Title: Bengamide treatment versus untreated wild-type cultured mouse cells

Bengamides are marine natural products that inhibit methionine aminopeptidases. These enzymes, METAP1 (a zinc enzyme) and METAP2, remove the initiator methionine from newly made proteins. Wild-type cultured mouse cells treated with bengamide (labelled Beng50) were compared with untreated cells. The study places METAP1 as a client of the zinc metallochaperone ZNG1.

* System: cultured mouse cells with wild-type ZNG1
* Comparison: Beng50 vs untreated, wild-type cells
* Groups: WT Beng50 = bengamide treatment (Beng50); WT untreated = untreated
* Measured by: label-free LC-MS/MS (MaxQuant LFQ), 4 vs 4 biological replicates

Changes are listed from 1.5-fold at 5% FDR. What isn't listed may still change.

Of 3624 proteins compared, 212 were higher and 152 lower in “WT Beng50” than in “WT untreated”.

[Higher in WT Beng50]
Gene name	Protein id	Protein name	Fold	q
Sec23a	Q01405	Protein transport protein Sec23A	13×	0.0004
Cobll1	Q3UMF0	Cordon-bleu protein-like 1	8.2×	0.005
Pc	Q05920	Pyruvate carboxylase, mitochondrial	5.1×	0.004
Eea1	Q8BL66	Early endosome antigen 1	4.9×	0.0005
Golgb1	E9PVZ8	Golgin B1	4.5×	0.01
Aqp1	Q02013	Aquaporin-1	3.4×	0.008
Actr8	Q8R2S9	Actin-related protein 8	3.3×	0.05
Mt1	P02802	Metallothionein-1	3.1×	0.02
Gbf1	Q6DFZ1	Golgi-specific brefeldin A-resistance guanine nucleotide exchange factor 1	3×	0.003
Ephx1	Q9D379	Epoxide hydrolase 1	3×	0.03
Tmem109	Q3UBX0	Voltage-gated monoatomic cation channel TMEM109	2.9×	0.0008
Mon2	Q80TL7	Protein MON2 homolog	2.8×	0.01
Mecr	Q9DCS3	Enoyl-[acyl-carrier-protein] reductase, mitochondrial	2.8×	0.02
Ndufs4	Q9CXZ1	NADH dehydrogenase [ubiquinone] iron-sulfur protein 4, mitochondrial	2.7×	0.009
Lxn	P70202	Latexin	2.7×	0.0003
Golga3	P55937	Golgin subfamily A member 3	2.7×	0.04
Tom1l2	Q5SRX1	TOM1-like protein 2	2.5×	0.02
Camk1	Q91YS8	Calcium/calmodulin-dependent protein kinase type 1	2.5×	0.002
Galnt3	P70419	Polypeptide N-acetylgalactosaminyltransferase 3	2.4×	0.01
Prp4k	Q61136	Serine/threonine-protein kinase PRP4 homolog	2.4×	0.004
Rpl7l1	Q9D8M4	Large ribosomal subunit protein uL30-like 1	2.4×	0.002
Akr1b8	P45377	Aldose reductase-related protein 2	2.3×	0.02
Cdipt	Q8VDP6	CDP-diacylglycerol--inositol 3-phosphatidyltransferase	2.3×	0.005
Gmds	Q8K0C9	GDP-mannose 4,6 dehydratase	2.3×	0.0008
Q91V76	Q91V76	Ester hydrolase C11orf54 homolog	2.3×	0.0005
Hmgcl	P38060	Hydroxymethylglutaryl-CoA lyase, mitochondrial	2.2×	0.003
Atp6v0c	P63082	V-type proton ATPase 16 kDa proteolipid subunit c	2.2×	0.003
Ca2	P00920	Carbonic anhydrase 2	2.2×	0.002
Cfap36	Q8C6E0	Cilia- and flagella-associated protein 36	2.2×	0.008
Ikbkg	O88522	NF-kappa-B essential modulator	2.2×	0.004
Gatd3	Q9D172	Glutamine amidotransferase-like class 1 domain-containing protein 3, mitochondrial	2.2×	0.002
Dcxr	Q91X52	L-xylulose reductase	2.2×	0.01
Tor2a	Q8R1J9	Torsin-2A	2.2×	0.02
Sdf2l1	Q9ESP1	Stromal cell-derived factor 2-like protein 1	2.2×	0.01
Slco2a1	Q9EPT5	Solute carrier organic anion transporter family member 2A1	2.1×	0.0006
Prune1	Q8BIW1	Exopolyphosphatase PRUNE1	2.1×	0.02
Stim1	P70302	Stromal interaction molecule 1	2.1×	0.01
Metap2	O08663	Methionine aminopeptidase 2	2.1×	2e-05
Gvin1	Q80SU7	Interferon-induced very large GTPase 1	2.1×	0.002
Ccndbp1	Q3TVC7	Cyclin-D1-binding protein 1	2.1×	0.005
Plgrkt	Q9D3P8	Plasminogen receptor (KT)	2.1×	0.0008
Etfdh	Q921G7	Electron transfer flavoprotein-ubiquinone oxidoreductase, mitochondrial	2.1×	0.03
Wasf2	Q8BH43	Actin-binding protein WASF2	2×	0.002
Cpt2	P52825	Carnitine O-palmitoyltransferase 2, mitochondrial	2×	0.0006
Gopc	Q8BH60	Golgi-associated PDZ and coiled-coil motif-containing protein	2×	0.005
Hspa4l	P48722	Heat shock 70 kDa protein 4L	2×	0.0005
Memo1	Q91VH6	Protein MEMO1	2×	0.002
Trappc8	A0A286YCX6	Trafficking protein particle complex 8	2×	0.02
Wdr26	Q8C6G8	WD repeat-containing protein 26	2×	0.02
Hook1	Q8BIL5	Protein Hook homolog 1	2×	0.004
Abcd3	P55096	ATP-binding cassette sub-family D member 3	2×	0.0008
Atp6v0a1	Q9Z1G4	V-type proton ATPase 116 kDa subunit a 1	2×	0.002
Supv3l1	Q80YD1	ATP-dependent RNA helicase SUPV3L1, mitochondrial	2×	0.02
Maoa	Q64133	Amine oxidase [flavin-containing] A	2×	0.002
Gtf3c4	Q8BMQ2	General transcription factor 3C polypeptide 4	2×	0.02
Rigi	Q6Q899	Antiviral innate immune response receptor RIG-I	1.9×	0.03
Prkcd	P28867	Protein kinase C delta type	1.9×	0.03
Arl3	Q9WUL7	ADP-ribosylation factor-like protein 3	1.9×	0.0002
Gpatch11	Q3UFS4	G patch domain-containing protein 11	1.9×	0.001
Il1rn	P25085	Interleukin-1 receptor antagonist protein	1.9×	0.001
Osbp	Q3B7Z2	Oxysterol-binding protein 1	1.9×	0.0004
Eci2	Q9WUR2	Enoyl-CoA delta isomerase 2	1.9×	0.005
Rsu1	Q01730	Ras suppressor protein 1	1.9×	0.005
Krt18	P05784	Keratin, type I cytoskeletal 18	1.9×	7e-05
Gstm5	P48774	Glutathione S-transferase Mu 5	1.9×	0.0008
Vcpip1	Q8CDG3	Deubiquitinating protein VCPIP1	1.9×	0.01
Lnpep	Q8C129	Leucyl-cystinyl aminopeptidase	1.8×	0.004
Tbcel	Q8C5W3	Tubulin-specific chaperone cofactor E-like protein	1.8×	0.03
Exoc3	Q6KAR6	Exocyst complex component 3	1.8×	0.002
Lamb3	Q61087	Laminin subunit beta-3	1.8×	0.002
Akr1b1	P45376	Aldo-keto reductase family 1 member B1	1.8×	0.0003
Luc7l	Q9CYI4	Putative RNA-binding protein Luc7-like 1	1.8×	0.01
Hagh	Q99KB8	Hydroxyacylglutathione hydrolase, mitochondrial	1.8×	0.02
Ddt	O35215	D-dopachrome decarboxylase	1.8×	0.0005
Pgm2	Q7TSV4	Phosphopentomutase	1.8×	0.0009
Pdxdc1	Q99K01	Pyridoxal-dependent decarboxylase domain-containing protein 1	1.8×	0.0003
Patl1	Q3TC46	Protein PAT1 homolog 1	1.8×	0.007
Utrn	E9Q6R7	Utrophin	1.8×	0.0009
Tnfaip8	Q921Z5	Tumor necrosis factor alpha-induced protein 8	1.8×	0.02
Sh3bp4	Q921I6	SH3 domain-binding protein 4	1.8×	0.04
Rprd1b	Q9CSU0	Regulation of nuclear pre-mRNA domain-containing protein 1B	1.8×	0.006
Mpp1	P70290	55 kDa erythrocyte membrane protein	1.8×	0.0001
Lrba	Q9ESE1	Lipopolysaccharide-responsive and beige-like anchor protein	1.8×	0.003
Ube3c	Q80U95	Ubiquitin-protein ligase E3C	1.8×	0.008
Mtpn	P62774	Myotrophin	1.8×	0.003
Hsd17b4	P51660	Peroxisomal multifunctional enzyme type 2	1.8×	0.0001
Afap1l2	Q5DTU0	Actin filament-associated protein 1-like 2	1.8×	0.02
Mmut	P16332	Methylmalonyl-CoA mutase, mitochondrial	1.8×	0.002
Hadhb	Q99JY0	Trifunctional enzyme subunit beta, mitochondrial	1.8×	0.0005
Dsp	E9Q557	Desmoplakin	1.8×	0.001
Spag5	Q7TME2	Sperm-associated antigen 5	1.7×	0.04
Vps45	P97390	Vacuolar protein sorting-associated protein 45	1.7×	0.03
Ndufa13	Q9ERS2	NADH dehydrogenase [ubiquinone] 1 alpha subcomplex subunit 13	1.7×	0.003
Mroh1	E0CZ22	Maestro heat-like repeat-containing protein family member 1	1.7×	0.02
Arf4	P61750	ADP-ribosylation factor 4	1.7×	0.0007
Cstb	Q62426	Cystatin-B	1.7×	0.0005
Ndufb7	Q9CR61	NADH dehydrogenase [ubiquinone] 1 beta subcomplex subunit 7	1.7×	0.006
Pfkm	P47857	ATP-dependent 6-phosphofructokinase, muscle type	1.7×	0.02
Spag9	Q58A65	C-Jun-amino-terminal kinase-interacting protein 4	1.7×	0.01
Akr7a2	Q8CG76	Aflatoxin B1 aldehyde reductase member 2	1.7×	0.002
Brox	Q8K2Q7	BRO1 domain-containing protein BROX	1.7×	0.002
Cops7a	Q9CZ04	COP9 signalosome complex subunit 7a	1.7×	0.004
Pon2	Q62086	Serum paraoxonase/arylesterase 2	1.7×	0.05
Ap3m1	Q9JKC8	AP-3 complex subunit mu-1	1.7×	0.008
Vps37b	Q8R0J7	Vacuolar protein sorting-associated protein 37B	1.7×	0.03
Ckap4	Q8BMK4	Cytoskeleton-associated protein 4	1.7×	0.002
Aldh2	P47738	Aldehyde dehydrogenase, mitochondrial	1.7×	0.0005
Pld3	O35405	5'-3' exonuclease PLD3	1.7×	0.01
Abi1	Q8CBW3	Abl interactor 1	1.7×	0.02
Fech	P22315	Ferrochelatase, mitochondrial	1.7×	0.04
Aldh7a1	Q9DBF1	Alpha-aminoadipic semialdehyde dehydrogenase	1.7×	0.004
Nup43	P59235	Nucleoporin Nup43	1.7×	0.01
Acsf3	Q3URE1	Malonate--CoA ligase ACSF3, mitochondrial	1.7×	0.01
Ahnak2	A0A7N9VR94	AHNAK nucleoprotein 2	1.6×	0.001
Cops7b	Q8BV13	COP9 signalosome complex subunit 7b	1.6×	0.007
Myo6	Q64331	Unconventional myosin-VI	1.6×	0.002
Me1	P06801	NADP-dependent malic enzyme	1.6×	0.001
Bcar1	Q61140	Breast cancer anti-estrogen resistance protein 1	1.6×	0.003
Serpinh1	P19324	Serpin H1	1.6×	0.0004
Acy1	Q99JW2	Aminoacylase-1	1.6×	0.004
Brix1	Q9DCA5	Ribosome biogenesis protein BRX1 homolog	1.6×	0.003
Esrp1	Q3US41	Epithelial splicing regulatory protein 1	1.6×	0.002
Rida	P52760	2-iminobutanoate/2-iminopropanoate deaminase	1.6×	0.005
Eif2s3y	Q9Z0N2	Eukaryotic translation initiation factor 2 subunit 3, Y-linked	1.6×	0.005
Ascc3	E9PZJ8	Activating signal cointegrator 1 complex subunit 3	1.6×	0.004
Prrc1	Q3UPH1	Protein PRRC1	1.6×	0.03
Stx12	Q9ER00	Syntaxin-12	1.6×	0.002
Prmt7	Q922X9	Protein arginine N-methyltransferase 7	1.6×	0.05
Actn4	P57780	Alpha-actinin-4	1.6×	0.002
Rab34	Q64008	Ras-related protein Rab-34	1.6×	0.04
Dhx29	Q6PGC1	ATP-dependent RNA helicase DHX29	1.6×	0.01
Acsl1	P41216	Long-chain-fatty-acid--CoA ligase 1	1.6×	0.02
Washc5	Q8C2E7	WASH complex subunit 5	1.6×	0.02
Mms19	Q9D071	MMS19 nucleotide excision repair protein homolog	1.6×	0.01
Utp6	Q8VCY6	U3 small nucleolar RNA-associated protein 6 homolog	1.6×	0.02
Ebna1bp2	Q9D903	Probable rRNA-processing protein EBP2	1.6×	0.003
Degs1	O09005	Sphingolipid delta(4)-desaturase DES1	1.6×	0.004
Nhlrc2	Q8BZW8	NHL repeat-containing protein 2	1.6×	0.02
Uba5	Q8VE47	Ubiquitin-like modifier-activating enzyme 5	1.6×	0.003
Ptk2	P34152	Focal adhesion kinase 1	1.6×	0.03
Cav1	P49817	Caveolin-1	1.6×	0.02
Ap3d1	O54774	AP-3 complex subunit delta-1	1.6×	0.01
Pdhx	Q8BKZ9	Pyruvate dehydrogenase protein X component, mitochondrial	1.6×	0.003
Uap1l1	Q3TW96	UDP-N-acetylhexosamine pyrophosphorylase-like protein 1	1.6×	0.0006
Alcam	Q61490	CD166 antigen	1.6×	0.05
Smarcc2	Q6PDG5	SWI/SNF complex subunit SMARCC2	1.6×	0.05
Sars2	Q9JJL8	Serine--tRNA ligase, mitochondrial	1.5×	0.03
Dusp3	Q9D7X3	Dual specificity protein phosphatase 3	1.5×	0.03
Parva	Q9EPC1	Alpha-parvin	1.5×	0.003
Cox5a	P12787	Cytochrome c oxidase subunit 5A, mitochondrial	1.5×	0.01
Sec22b	O08547	Vesicle-trafficking protein SEC22b	1.5×	0.002
Nob1	Q8BW10	RNA-binding protein NOB1	1.5×	0.02
Sel1l	Q9Z2G6	Protein sel-1 homolog 1	1.5×	0.01
Nol10	Q5RJG1	Nucleolar protein 10	1.5×	0.007
Epb41l1	Q9Z2H5	Band 4.1-like protein 1	1.5×	0.003
Emc7	Q9EP72	Endoplasmic reticulum membrane protein complex subunit 7	1.5×	0.001
H4c1	P62806	Histone H4	1.5×	0.005
C3	P01027	Complement C3	1.5×	0.05
Eif2d	Q61211	Eukaryotic translation initiation factor 2D	1.5×	0.04
LRWD1	Q8BUI3	Leucine-rich repeat and WD repeat-containing protein 1	1.5×	0.02
Suclg2	Q9Z2I8	Succinate--CoA ligase [GDP-forming] subunit beta, mitochondrial	1.5×	0.002
Cryab	P23927	Alpha-crystallin B chain	1.5×	0.0003
Pdcl3	Q8BVF2	Phosducin-like protein 3	1.5×	0.002
Uchl1	Q9R0P9	Ubiquitin carboxyl-terminal hydrolase isozyme L1	1.5×	0.001
Suclg1	Q9WUM5	Succinate--CoA ligase [ADP/GDP-forming] subunit alpha, mitochondrial	1.5×	0.002
Ppfia1	B2RXW8	Ppfia1 protein	1.5×	0.05
Heatr5b	Q8C547	HEAT repeat-containing protein 5B	1.5×	0.03
Mtco1	P00397	Cytochrome c oxidase subunit 1	1.5×	0.02
Prkra	Q9WTX2	Interferon-inducible double-stranded RNA-dependent protein kinase activator A	1.5×	0.006
Galk2	Q68FH4	N-acetylgalactosamine kinase	1.5×	0.05
Arl1	P61211	ADP-ribosylation factor-like protein 1	1.5×	0.005
Cd81	P35762	CD81 antigen	1.5×	0.05
Acbd3	Q8BMP6	Golgi resident protein GCP60	1.5×	0.01

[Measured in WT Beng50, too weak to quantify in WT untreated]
Gene	Protein id	Protein name	Replicates detected
Prkar2b	P31324	cAMP-dependent protein kinase type II-beta regulatory subunit	4/4
Lcn2	P11672	Neutrophil gelatinase-associated lipocalin	4/4
Acp2	P24638	Lysosomal acid phosphatase	4/4
Tpp1	O89023	Tripeptidyl-peptidase 1	4/4
Mtnd1	P03888	NADH-ubiquinone oxidoreductase chain 1	4/4
Ckmt1	P30275	Creatine kinase U-type, mitochondrial	4/4
Ass1	P16460	Argininosuccinate synthase	4/4
Cds2	Q99L43	Phosphatidate cytidylyltransferase 2	4/4
Odr4	Q4PJX1	Protein odr-4 homolog	4/4
Kifbp	Q6ZPU9	KIF-binding protein	4/4
Ddx50	Q99MJ9	ATP-dependent RNA helicase DDX50	4/4
Mtfr1l	Q9CWE0	Mitochondrial fission regulator 1-like	4/4
Decr2	Q9WV68	Peroxisomal 2,4-dienoyl-CoA reductase [(3E)-enoyl-CoA-producing]	4/4
Enpp5	Q9EQG7	Ectonucleotide pyrophosphatase/phosphodiesterase family member 5	4/4
Hsdl2	Q2TPA8	Hydroxysteroid dehydrogenase-like protein 2	4/4
Zbtb8os	Q505B7	Protein archease	4/4
Fahd2a	Q3TC72	Oxaloacetate tautomerase Fahd2a, mitochondrial	4/4
Fah	P35505	Fumarylacetoacetase	4/4
Eml3	Q8VC03	Echinoderm microtubule-associated protein-like 3	4/4
Tpst2	O88856	Protein-tyrosine sulfotransferase 2	4/4
Scaf4	Q7TSH6	SR-related and CTD-associated factor 4	4/4
Col18a1	P39061	Collagen alpha-1(XVIII) chain	4/4
Mtmr10	Q7TPM9	Myotubularin-related protein 10	4/4
Tor1a	Q9ER39	Torsin-1A	4/4
Brat1	Q8C3R1	Integrator complex assembly factor BRAT1	4/4
Ogfod1	Q3U0K8	Prolyl 3-hydroxylase OGFOD1	4/4
St14	P56677	Suppressor of tumorigenicity 14 protein homolog	4/4
Cbl	P22682	E3 ubiquitin-protein ligase CBL	4/4
Polr2k	Q63871	DNA-directed RNA polymerases I, II, and III subunit RPABC4	4/4
Usp16	Q99LG0	Ubiquitin carboxyl-terminal hydrolase 16	4/4
Cgnl1	Q6AW69	Cingulin-like protein 1	4/4
Fhip2a	Q8CDM8	FHF complex subunit HOOK interacting protein 2A	4/4
Igfbp7	Q61581	Insulin-like growth factor-binding protein 7	4/4
Espl1	P60330	Separin	4/4
Usp8	Q80U87	Ubiquitin carboxyl-terminal hydrolase 8	4/4
Hemk2	Q6SKR2	Methyltransferase HEMK2	4/4
Acad11	Q80XL6	Acyl-CoA dehydrogenase family member 11	4/4
Fuca1	Q99LJ1	Tissue alpha-L-fucosidase	4/4
Tfb1m	Q8JZM0	Dimethyladenosine transferase 1, mitochondrial	4/4

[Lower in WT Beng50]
Gene	Accession	Description	Fold	q
Selenbp1/Selenbp2	P17563	Methanethiol oxidase	7×	0.0001
Rpl22l1	Q9D7S7	Ribosomal protein eL22-like 1	3.9×	0.02
Myl12b/Myl9	Q3THE2	Myosin regulatory light chain 12B	3.7×	0.002
Slc16a3	P57787	Monocarboxylate transporter 4	3.2×	0.0007
Cd9	P40240	CD9 antigen	3×	0.0001
Acsl4	Q9QUJ7	Long-chain-fatty-acid--CoA ligase 4	2.9×	0.0001
Edf1	Q9JMG1	Endothelial differentiation-related factor 1	2.8×	0.006
Hmgcs1	Q8JZK9	Hydroxymethylglutaryl-CoA synthase, cytoplasmic	2.7×	8e-06
Adh7	Q64437	All-trans-retinol dehydrogenase [NAD(+)] ADH7	2.7×	0.0002
Fdft1	P53798	Squalene synthase	2.6×	0.0003
Spp1	P10923	Osteopontin	2.5×	0.0003
Idi1	P58044	Isopentenyl-diphosphate Delta-isomerase 1	2.5×	2e-05
Fads2	Q9Z0R9	Acyl-CoA 6-desaturase	2.4×	0.0003
Dhcr24	Q8VCH6	Delta(24)-sterol reductase	2.4×	0.003
Lsm8	Q6ZWM4	U6 snRNA-associated Sm-like protein LSm8	2.3×	0.002
Cyp51a1	Q8K0C4	Lanosterol 14-alpha demethylase	2.3×	9e-05
Sh3bgrl	Q9JJU8	Adapter Sh3bgrl	2.3×	0.02
Scd2/Scd3	P13011	Stearoyl-CoA desaturase 2	2.2×	0.0003
Fam177a1	Q8BR63	Protein FAM177A1	2.2×	0.05
Znf428	Q8C1M2	Zinc finger protein 428	2.2×	0.02
Ubl7	Q91W67	Ubiquitin-like protein 7	2.1×	0.005
Ptgr1	Q91YR9	Prostaglandin reductase 1	2.1×	0.0005
Hsd17b7	O88736	3-keto-steroid reductase/17-beta-hydroxysteroid dehydrogenase 7	2.1×	0.002
Gsta3	P30115	Glutathione S-transferase A3	2.1×	0.002
Cobl	Q5NBX1	Protein cordon-bleu	2×	0.02
Zwint	Q9CQU5	Outer kinetochore KNL1 complex subunit ZWINT	2×	0.003
Fdps	Q920E5	Farnesyl pyrophosphate synthase	2×	0.0003
Bzw2	Q91VK1	eIF5-mimic protein 1	2×	0.02
Guk1	Q64520	Guanylate kinase	2×	0.003
Btf3l4	Q9CQH7	Transcription factor BTF3 homolog 4	2×	0.001
Prodh	Q9WU79	Proline dehydrogenase 1, mitochondrial	2×	0.05
Lss	Q8BLN5	Lanosterol synthase	1.9×	0.0001
Pclaf	Q9CQX4	PCNA-associated factor	1.9×	0.04
Ifitm3	Q9CQW9	Interferon-induced transmembrane protein 3	1.9×	0.0003
Sh2d4a	Q9D7V1	SH2 domain-containing protein 4A	1.9×	0.02
Sqle	P52019	Squalene monooxygenase	1.9×	0.003
Psmg2	Q9EST4	Proteasome assembly chaperone 2	1.9×	0.01
Rrm1	P07742	Ribonucleoside-diphosphate reductase large subunit	1.9×	0.0009
Gsta1/Gsta2	P13745	Glutathione S-transferase A1	1.9×	0.0008
C1qbp	O35658	Complement component 1 Q subcomponent-binding protein, mitochondrial	1.9×	0.0002
Ube2g1	P62254	Ubiquitin-conjugating enzyme E2 G1	1.9×	0.005
Pmvk	Q9D1G2	Phosphomevalonate kinase	1.8×	0.0001
Pfkp	Q9WUA3	ATP-dependent 6-phosphofructokinase, platelet type	1.8×	0.005
Bsg	P18572	Basigin	1.8×	0.0005
Txn	P10639	Thioredoxin	1.8×	0.002
Pea15	Q62048	Astrocytic phosphoprotein PEA-15	1.8×	0.05
Ntmt1	Q8R2U4	N-terminal Xaa-Pro-Lys N-methyltransferase 1	1.8×	0.006
Snrpe	P62305	Small nuclear ribonucleoprotein E	1.8×	0.002
Msmo1	Q9CRA4	Methylsterol monooxygenase 1	1.8×	0.0005
Nsdhl	Q9R1J0	Sterol-4-alpha-carboxylate 3-dehydrogenase, decarboxylating	1.8×	0.002
Cbx1	P83917	Chromobox protein homolog 1	1.8×	0.001
Rps21	Q9CQR2	Small ribosomal subunit protein eS21	1.8×	0.0005
Chordc1	Q9D1P4	Cysteine and histidine-rich domain-containing protein 1	1.8×	0.0002
Rps15	P62843	Small ribosomal subunit protein uS19	1.8×	0.02
Misp	Q9D279	Mitotic interactor and substrate of PLK1	1.8×	0.001
Btf3	Q64152	Transcription factor BTF3	1.8×	0.0002
Pcnp	Q6P8I4	PEST proteolytic signal-containing nuclear protein	1.8×	0.02
Pelo	Q80X73	Protein pelota homolog	1.8×	0.01
Pctp	P53808	Phosphatidylcholine transfer protein	1.7×	0.005
H1-5	P43276	Histone H1.5	1.7×	0.0009
Wfdc2	Q9DAU7	WAP four-disulfide core domain protein 2	1.7×	0.03
Mgst3	Q9CPU4	Glutathione S-transferase 3, mitochondrial	1.7×	0.03
Gtf2e1	Q9D0D5	General transcription factor IIE subunit 1	1.7×	0.002
Cdh1	P09803	Cadherin-1	1.7×	0.001
Hmgb1	P63158	High mobility group protein B1	1.7×	0.04
Rab32	Q9CZE3	Ras-related protein Rab-32	1.7×	0.01
Fkbp1a	P26883	Peptidyl-prolyl cis-trans isomerase FKBP1A	1.7×	0.008
Fabp5	Q05816	Fatty acid-binding protein 5	1.7×	0.0005
Npm1	Q61937	Nucleophosmin	1.7×	0.004
Rbpms	Q9WVB0	RNA-binding protein with multiple splicing	1.7×	0.01
Rps24	P62849	Small ribosomal subunit protein eS24	1.7×	0.0006
Dhcr7	O88455	7-dehydrocholesterol reductase	1.7×	0.007
Ifit3	Q64345	Interferon-induced protein with tetratricopeptide repeats 3	1.7×	0.003
Yap1	P46938	Transcriptional coactivator YAP1	1.7×	0.04
Map6	Q7TSJ2	Microtubule-associated protein 6	1.7×	0.004
Napa	Q9DB05	Alpha-soluble NSF attachment protein	1.7×	0.0003
Rpl37a	P61514	Large ribosomal subunit protein eL43	1.7×	0.02
Sec61a1	P61620	Protein transport protein Sec61 subunit alpha isoform 1	1.7×	0.003
Rplp1	P47955	Large ribosomal subunit protein P1	1.7×	0.0008
Gmpr	Q9DCZ1	GMP reductase 1	1.7×	0.04
Bag2	Q91YN9	BAG family molecular chaperone regulator 2	1.7×	0.001
Fosl2	P47930	Fos-related antigen 2	1.7×	0.02
Ssr1	Q9CY50	Translocon-associated protein subunit alpha	1.7×	0.0006
Serpinb9b	Q9DAV6	R86	1.7×	0.001
Cat	P24270	Catalase	1.6×	0.006
Aar2	Q9D2V5	Protein AAR2 homolog	1.6×	0.005
Rpl9	P51410	Large ribosomal subunit protein uL6	1.6×	0.0004
Zyx	Q62523	Zyxin	1.6×	0.002
Ddx39a	Q8VDW0	ATP-dependent RNA helicase DDX39A	1.6×	0.002
Nit2	Q9JHW2	Omega-amidase NIT2	1.6×	0.001
Emc6	Q9CQW0	ER membrane protein complex subunit 6	1.6×	0.05
Tpm4	Q6IRU2	Tropomyosin alpha-4 chain	1.6×	0.0008
Eif1ax	Q8BMJ3	Eukaryotic translation initiation factor 1A, X-chromosomal	1.6×	0.005
Fam162a	Q9D6U8	Protein FAM162A	1.6×	0.03
Bcam	Q9R069	Basal cell adhesion molecule	1.6×	0.001
Hmox1	P14901	Heme oxygenase 1	1.6×	0.01
Erh	P84089	Enhancer of rudimentary homolog	1.6×	0.005
Mcm3	P25206	DNA replication licensing factor MCM3	1.6×	0.0005
Apex1	P28352	DNA repair nuclease/redox regulator APEX1	1.6×	0.002
Pgd	Q9DCD0	6-phosphogluconate dehydrogenase, decarboxylating	1.6×	0.0003
Eno1	P17182	Alpha-enolase	1.6×	0.0004
Pls1	Q3V0K9	Plastin-1	1.6×	0.0001
Enah	Q03173	Protein enabled homolog	1.6×	0.002
Slc2a1	P17809	Solute carrier family 2, facilitated glucose transporter member 1	1.6×	0.006
Abcc4	E9Q236	ATP-binding cassette sub-family C member 4	1.6×	0.0003
Hm13	Q9D8V0	Signal peptide peptidase	1.6×	0.003
Mpdu1	Q9R0Q9	Mannose-P-dolichol utilization defect 1 protein	1.6×	0.04
Pfn1	P62962	Profilin-1	1.6×	0.03
Cfl1	P18760	Cofilin-1	1.6×	0.002
Ldlr	P35951	Low-density lipoprotein receptor	1.6×	0.003
Actb	P60710	Actin, cytoplasmic 1	1.6×	0.004
Ppp1r14b	Q62084	Protein phosphatase 1 regulatory subunit 14B	1.6×	0.02
Bcat1	P24288	Branched-chain-amino-acid aminotransferase, cytosolic	1.6×	0.001
Dhrs13	Q5SS80	Dehydrogenase/reductase SDR family member 13	1.6×	0.03
Dnajc5	P60904	DnaJ homolog subfamily C member 5	1.6×	0.05
Rpsa	P14206	Small ribosomal subunit protein uS2	1.5×	0.0005
Nipsnap3b	Q9CQE1	Protein NipSnap homolog 3B	1.5×	0.03
Sfn	O70456	14-3-3 protein sigma	1.5×	0.02
Pafah1b2	Q61206	Platelet-activating factor acetylhydrolase IB subunit alpha2	1.5×	0.006
Nudcd3	Q8R1N4	NudC domain-containing protein 3	1.5×	0.005
Rnaseh2b	Q80ZV0	Ribonuclease H2 subunit B	1.5×	0.03
Chchd2	Q9D1L0	Coiled-coil-helix-coiled-coil-helix domain-containing protein 2	1.5×	0.04
Rps17	P63276	Small ribosomal subunit protein eS17	1.5×	0.0005
Ppid	Q9CR16	Peptidyl-prolyl cis-trans isomerase D	1.5×	0.0004
L1cam	P11627	Neural cell adhesion molecule L1	1.5×	0.004
Adrm1	Q9JKV1	Proteasomal ubiquitin receptor ADRM1	1.5×	0.02
Timm44	O35857	Mitochondrial import inner membrane translocase subunit TIM44	1.5×	0.001
Hirip3	Q8BLH7	HIRA-interacting protein 3	1.5×	0.05
Sdad1	Q80UZ2	Protein SDA1 homolog	1.5×	0.02
Sdcbp	O08992	Syntenin-1	1.5×	0.006
Tubb2b	Q9CWF2	Tubulin beta-2B chain	1.5×	0.001
Tmprss4	Q8VCA5	Transmembrane protease serine 4	1.5×	0.02
Rrp1b	Q91YK2	Ribosomal RNA processing protein 1 homolog B	1.5×	0.05
Hmgb3	O54879	High mobility group protein B3	1.5×	0.005
Anp32e	P97822	Acidic leucine-rich nuclear phosphoprotein 32 family member E	1.5×	0.007
Rpl32	P62911	Large ribosomal subunit protein eL32	1.5×	0.003

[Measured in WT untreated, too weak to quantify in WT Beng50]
Gene	Protein id	Name	Replicates detected
Elovl5	Q8BHI7	Very long chain fatty acid elongase 5	4/4
Timm13	P62075	Mitochondrial import inner membrane translocase subunit Tim13	4/4
Kri1	Q8VDQ9	Protein KRI1 homolog	4/4
Creb1	Q01147	Cyclic AMP-responsive element-binding protein 1	4/4
Polr2i	P60898	DNA-directed RNA polymerase II subunit RPB9	4/4
Mrpl58	Q8R035	Large ribosomal subunit protein mL62	4/4
Lage3	Q9CR70	EKC/KEOPS complex subunit Lage3	4/4
Kct2	Q8K201	Keratinocyte-associated transmembrane protein 2	4/4
Pisd	Q8BSF4	Phosphatidylserine decarboxylase proenzyme, mitochondrial	4/4
Smad3	Q8BUN5	Mothers against decapentaplegic homolog 3	4/4
Rlim	Q9WTV7	E3 ubiquitin-protein ligase RLIM	4/4
Cstf2t	Q8C7E9	Cleavage stimulation factor subunit 2 tau variant	4/4
Smc5	Q8CG46	Structural maintenance of chromosomes protein 5	4/4
Mid1ip1	Q9CQ20	Mid1-interacting protein 1	4/4
Ell	O08856	RNA polymerase II elongation factor ELL	4/4
Clp1	Q99LI9	Polyribonucleotide 5'-hydroxyl-kinase Clp1	4/4

Bengamide lowers many enzymes of cholesterol synthesis, including Hmgcs1, Idi1, Fdps, Fdft1, Cyp51a1, Hsd17b7 and Dhcr24, together with the desaturases Fads2 and Scd2. Several Golgi and vesicle-trafficking proteins rise, among them Sec23a, Golgb1, Gbf1, Golga3 and Mon2. Metallothionein-1 is also up about threefold.